# nono (Non-POU domain-containing, octamer-binding), Xenopus tropicalis [A0A803JCL3]

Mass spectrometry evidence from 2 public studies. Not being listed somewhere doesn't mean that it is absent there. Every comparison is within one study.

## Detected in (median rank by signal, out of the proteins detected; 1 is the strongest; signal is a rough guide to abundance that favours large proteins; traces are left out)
- toe tip with claw: #630 of 2100 (1 study)
- toe tip: #1000 of 2300 (1 study)
- embryo: #1000 of 1900 (1 study)

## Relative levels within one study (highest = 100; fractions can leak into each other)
- toe tip with claw 100, toe tip 38, back skin 14

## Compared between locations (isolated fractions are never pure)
- clawless outer toe tips vs back skin, in Xenopus tropicalis: 2.7x higher (n=3)
- clawed inner toe tips vs back skin, in Xenopus tropicalis: 6.8x higher (n=3)